**Homo sapiens DYNC1I1 (Cytoplasmic dynein 1 intermediate chain 1) [O14576]**

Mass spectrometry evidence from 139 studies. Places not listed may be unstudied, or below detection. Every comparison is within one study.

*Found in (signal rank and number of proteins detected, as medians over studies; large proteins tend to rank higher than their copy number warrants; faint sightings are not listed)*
  SEM cells; rank 380 of 8100 (1 study)
  MAST109 cells; rank 520 of 8700 (1 study)
  Mast97 cells; rank 590 of 8700 (1 study)
  premotor cortex; rank 380 of 3700 (1 study)
  prefrontal cortex; rank 510 of 5000 (2 studies, 380 to 640)
  left ventricle myocardium; rank 380 of 2700 (1 study)
  iPSC-derived cortical neurons; rank 500 of 4600 (1 study)
  perirhinal cortex; rank 510 of 4900 (1 study)
  substantia nigra; rank 550 of 4800 (3 studies, 480 to 880)
  right ventricle myocardium; rank 410 of 2600 (1 study)
  hippocampal graft (Homo sapiens with Mus musculus); rank 790 of 7600 (1 study)
  temporal cortex; rank 670 of 4800 (2 studies, 580 to 760)
  dorsolateral prefrontal cortex; rank 540 of 2800 (1 study)
  hippocampus; rank 730 of 4100 (4 studies, 680 to 1000)
  cerebral cortex; rank 890 of 5500 (5 studies, 660 to 1300)
  KCNR cells; rank 1200 of 8700 (1 study)
  thyroid gland; rank 850 of 4000 (1 study)
  entorhinal cortex; rank 1000 of 4800 (1 study)
  amygdala; rank 610 of 1700 (1 study)
  frontal cortex; rank 870 of 3500 (6 studies, 470 to 2500)
  dentate gyrus; rank 1000 of 4900 (1 study)
  anterior lens capsule; rank 1100 of 5500 (1 study)
  CA1 region of hippocampus; rank 1100 of 5300 (1 study)
  Purkinje cells; rank 930 of 3400 (1 study)
  white matter; rank 890 of 3100 (4 studies, 710 to 1300)
  brain; rank 1100 of 4700 (5 studies, 580 to 2500)
  brainstem; rank 1100 of 4000 (1 study)
  sensorimotor cortex; rank 950 of 3200 (1 study)
  middle temporal gyrus; rank 960 of 3200 (1 study)
  cerebellar cortex; rank 660 of 1500 (1 study)
  temporal lobe; rank 1100 of 3800 (1 study)
  cerebellum; rank 1100 of 3700 (5 studies, 650 to 1300)
  NBL-S cells; rank 1200 of 3900 (1 study)
  retina; rank 1400 of 4100 (2 studies, 1100 to 1700)
  occipital cortex; rank 1400 of 3800 (1 study)
  myotubes; rank 1500 of 4800 (1 study)
  high-grade glioma; rank 1500 of 4600 (1 study)
  iPSC-derived neurons; rank 2000 of 7500 (4 studies, 1500 to 2500)
  PSN1 cells; rank 2200 of 8900 (1 study)
  medulloblastoma; rank 2200 of 8200 (1 study)
  midbrain organoids; rank 1900 of 6300 (1 study)
  medulloblastoma tumor; rank 2200 of 8300 (1 study)
  pancreatic neuroendocrine neoplasm; rank 2000 of 7000 (1 study)
  OCI cells; rank 1300 of 2600 (1 study)
  paraganglioma; rank 1500 of 3500 (1 study)
  pancreatic islets; rank 2200 of 6900 (1 study)
  parietal cortex; rank 1600 of 3700 (1 study)
  olfactory bulb; rank 1500 of 3000 (2 studies, 1100 to 1900)
  iPSC-derived midbrain dopaminergic neurons; rank 2300 of 6800 (2 studies, 1000 to 3500)
  medulla oblongata; rank 1500 of 2900 (1 study)
  NB1 cells; rank 2300 of 6700 (1 study)
  induced neurons; rank 2400 of 6800 (4 studies, 1300 to 4000)
  heart left ventricle; rank 1600 of 3100 (3 studies, 1200 to 1800)
  iris; rank 1600 of 2800 (1 study)
  tumor interstitial fluid; rank 1400 of 2200 (1 study)
  articular chondrocytes; rank 2600 of 7200 (1 study)
  meninges; rank 1600 of 2400 (1 study)
  NLF cells; rank 1900 of 3600 (1 study)
  COR-L24 cells; rank 3000 of 8500 (1 study)
  left atrium; rank 2400 of 5300 (1 study)
  left ventricle; rank 2400 of 5000 (3 studies, 2300 to 2400)
  SH-SY5Y cells; rank 2800 of 7000 (4 studies, 1400 to 4000)
  iPSC-derived dopaminergic neurons; rank 3200 of 8800 (1 study)
  glioblastoma tumor; rank 2000 of 3100 (1 study)
  iPSC-derived cardiomyocytes; rank 2800 of 6100 (2 studies, 1500 to 4100)
  right atrium; rank 2600 of 5200 (2 studies, 2600 to 2700)
  motor cortex; rank 2000 of 3000 (1 study)
  myocardium; rank 2900 of 6000 (1 study)
  melanoma; rank 3200 of 7300 (1 study)
  UPMM3 cells; rank 2200 of 3200 (1 study)
  cortical organoids; rank 2700 of 4900 (3 studies, 570 to 2800)
  cartilage chondrocytes; rank 2100 of 3100 (1 study)
  pheochromocytoma cells; rank 2300 of 3600 (1 study)
  interventricular septum; rank 2900 of 5400 (1 study)
  mammary xenograft tumor (Homo sapiens with Mus musculus); rank 3800 of 8100 (1 study)
  renal proximal tubular epithelial cells; rank 3400 of 6400 (1 study)
  cerebral organoids; rank 3300 of 6100 (3 studies, 1500 to 4300)
  renal proximal tubular epithelial cells (Homo sapiens with BK polyomavirus); rank 3400 of 6400 (1 study)
  RCC4 cells; rank 3400 of 6300 (1 study)
  hESC-derived organoids; rank 3700 of 7200 (1 study)
  TT cells; rank 4300 of 8100 (1 study)
  iPSC-derived neural cells; rank 4400 of 8300 (1 study)
  RC-K8 cells; rank 4500 of 7800 (1 study)
  colorectal tumor; rank 4600 of 8000 (2 studies, 3000 to 6100)
  dermal fibroblasts; rank 3800 of 5700 (1 study)
  DKFZ-BT40 cells; rank 3900 of 5600 (1 study)
  choroid plexus organoids; rank 4300 of 6300 (1 study)
  SW620 cells; rank 4700 of 7200 (1 study)
  retinal pigment epithelium; rank 4800 of 7100 (1 study)
  OCI-Ly1 cells; rank 5200 of 7900 (1 study)
  HEK293 cells; rank 6700 of 11000 (1 study)

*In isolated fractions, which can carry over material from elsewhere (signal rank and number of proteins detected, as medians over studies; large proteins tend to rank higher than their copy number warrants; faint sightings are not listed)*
  hippocampus, extracellular vesicles; rank 170 of 870 (1 study)
  caudate nucleus, extracellular vesicles; rank 230 of 840 (1 study)
  NGP cells, plasma membrane; rank 600 of 5500 (1 study)
  hippocampus, lysis buffer extract; rank 560 of 4300 (1 study)
  cerebral cortex, synaptoneurosomes; rank 650 of 5400 (1 study)
  hippocampus, RIPA buffer extract; rank 720 of 4200 (1 study)
  spinal cord, synaptoneurosomes; rank 1300 of 5500 (1 study)
  cerebral cortex, microvessels; rank 1700 of 6100 (1 study)

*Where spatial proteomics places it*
  cytosol; NCI-H2009 cells

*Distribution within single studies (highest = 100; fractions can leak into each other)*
  haematopoietic and lymphoid cancer cell lines 100, autonomic ganglia cancer cell lines 64, urinary tract cancer cells 60, skin cancer cell lines 50, down to prostate cancer cell lines 22
  COR-L24 cells 100, TT cells 46

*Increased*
  osteogenic induction for 14 days vs growth medium (day 0), mock control cells [human ASC/TERT1 adipose-derived mesenchymal stem cells carrying an empty vector]: quantified only in mock day 14 (n=3)
  MitoQ vs untreated [human BE(2)-C MYCN-amplified neuroblastoma cells]: 2x (n=3)
  day 43 vs day 0 of differentiation [human cerebral organoids derived from stem cells]: 1.4x (n=4)
  day 70 vs day 0 of differentiation [human cerebral organoids derived from stem cells]: 1.7x (n=4)
  day 120 vs day 0 of differentiation [human cerebral organoids derived from stem cells]: 1.7x (n=4)
  cortical organoids (IDMA medium) vs undifferentiated iPSCs [10-week cortical organoids differentiated from human induced pluripotent stem cells vs human induced pluripotent stem cells (UCLiOO017-A-1 line)]: quantified only in IDMA organoid (n=3)
  cortical organoids (BrainPhys medium) vs undifferentiated iPSCs [10-week cortical organoids differentiated from human induced pluripotent stem cells vs human induced pluripotent stem cells (UCLiOO017-A-1 line)]: quantified only in BrainPhys organoid (n=3)
  TGFB1 (10 ng/mL, 48 h) vs untreated [human HCCLM3 hepatocellular carcinoma cells]: 1.6x (n=3)
  RSL3 vs vehicle (DMSO) [human HT-1080 fibrosarcoma cells]: 1.5x (n=3)
  day 1 vs day 0 of neuronal differentiation [H9 human embryonic stem cells differentiating into induced neurons by NGN2 induction]: 2x (n=2)
  day 2 vs day 0 of neuronal differentiation [H9 human embryonic stem cells differentiating into induced neurons by NGN2 induction]: 1.8x (n=2)
  day 4 vs day 0 of neuronal differentiation [H9 human embryonic stem cells differentiating into induced neurons by NGN2 induction]: 2.6x (n=2)
  day 6 vs day 0 of neuronal differentiation [H9 human embryonic stem cells differentiating into induced neurons by NGN2 induction]: 3.7x (n=2); this study has 3 more such comparisons
  9 days of differentiation vs undifferentiated iPSCs [human iPSC-derived NGN2-induced glial-free excitatory neurons (igNeurons) differentiated from iPSCs]: 10x (n=3)
  day 15 vs day 9 of differentiation [human iPSC-derived NGN2-induced glial-free excitatory neurons (igNeurons) differentiated from iPSCs]: 1.6x (n=3)
  day 40 neurons vs undifferentiated iPSCs [human iPSC-derived NGN2-induced glial-free excitatory neurons (igNeurons) differentiated from iPSCs]: 34x (n=3)
  day 7 of neuronal induction vs undifferentiated iPSCs [human iPSC-derived cells carrying doxycycline-inducible NGN2, cultured feeder-free]: 3.2x (n=3)
  day 14 of neuronal induction vs undifferentiated iPSCs [human iPSC-derived cells carrying doxycycline-inducible NGN2, cultured feeder-free]: 4.2x (n=3)
  passage 0 vs day 17 of differentiation [human induced pluripotent stem cells differentiated into keratinocytes in culture]: 17x (n=5)
  day 7 of neuronal differentiation vs undifferentiated iPSCs [human KOLF2.1J iPSCs differentiated into neurons in culture]: 6.5x (n=5)
  day 28 of neuronal differentiation vs undifferentiated iPSCs [human KOLF2.1J iPSCs differentiated into neurons in culture]: 12x (n=5)
  day 4 of differentiation vs day 0 iPSCs [human Ff-I01 iPSCs differentiated into hepatocyte-like cells in 2D culture]: 4.8x (n=2)
  day 7 of differentiation vs day 0 iPSCs [human Ff-I01 iPSCs differentiated into hepatocyte-like cells in 2D culture]: 3.6x (n=3)
  day 9 of differentiation vs day 0 iPSCs [human Ff-I01 iPSCs differentiated into hepatocyte-like cells in 2D culture]: 6.2x (n=3)
  day 11 of differentiation vs day 0 iPSCs [human Ff-I01 iPSCs differentiated into hepatocyte-like cells in 2D culture]: 14x (n=3); this study has 3 more such comparisons
  aortic valve stenosis vs mitral valve regurgitation [left ventricular myocardial tissue of human adults]: 1.9x (n=17)
  day 15 of differentiation vs day 0, wild type [human LUHMES cells differentiated towards neurons in culture]: quantified only in WT day 15 (n=3)
  large cell neuroendocrine carcinoma vs adenocarcinoma [early-stage non-small cell lung cancer tumours]: 1.6x (n=10)
  ovariectomy with vehicle vs intact mice with vehicle [MM134 human lobular carcinoma cell xenograft tumours grown intraductally in mouse mammary glands]: 2.1x (n=5)
  palbociclib (7 days) vs DMSO, in serum-containing medium [human MDA-MB-231 breast cancer cells]: 1.4x (n=2)
  palbociclib (7 days) vs DMSO, serum-free medium for the last 24 h [human MDA-MB-231 breast cancer cells]: 1.5x (n=3)
  IGF1 supplementation vs none, day 3 of differentiation [primary human myotubes differentiated in culture from skeletal muscle myoblasts in serum-free medium]: 1.6x (n=4)
  FT671 vs DMSO, undifferentiated [human SH-SY5Y neuroblastoma cells]: quantified only in Undiff FT671 (n=3)
  day 60 vs day 40 [intact dorsal forebrain-enriched telencephalic organoids grown from human H9 embryonic stem cells]: 1.7x (n=3)
  day 90 vs day 60 [intact dorsal forebrain-enriched telencephalic organoids grown from human H9 embryonic stem cells]: 2.7x (n=3)
  temozolomide for 6 days vs untreated [human U251 glioblastoma cells under continuous temozolomide treatment]: 1.9x (n=5)

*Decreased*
  10 mM FAC with copper vs untreated [human Huh7 hepatoma cells]: 1.5x (n=4)
  chronic BRAF-inhibitor resistant vs parental, both DMSO-treated [human K029A melanoma cells]: 1.4x (n=3)
  TGF-β for 48 h (samples labelled tgfb_2ug) vs untreated [primary human kidney proximal tubular epithelial cells (hTECs) expanded in culture]: 1.6x (n=3)
  48 h after enzymatic dissociation vs undissociated monolayer [human induced pluripotent stem cell-derived retinal pigment epithelium monolayers]: 1.3x (n=3)
  rosiglitazone vs DMSO (8 days) [in vitro differentiated human SGBS adipocytes]: 1.5x (n=3)
  TBXT-inhibiting DARPin D4 vs control DARPin E3_5, both with non-targeting sgRNA [human UM-Chor1 chordoma cells expressing Cas9]: 3.1x (n=3)

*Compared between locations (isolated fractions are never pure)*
  isolated cerebral vessels vs bulk cortical tissue [cortical brain tissue of healthy adult humans]: 3.4x lower (n=4)
  cultured fibroblasts vs cultured keratinocytes [Homo sapiens]: quantified only in fibroblasts (n=5)
  islets vs exocrine tissue, non-pregnant [Homo sapiens]: 5x higher (n=6)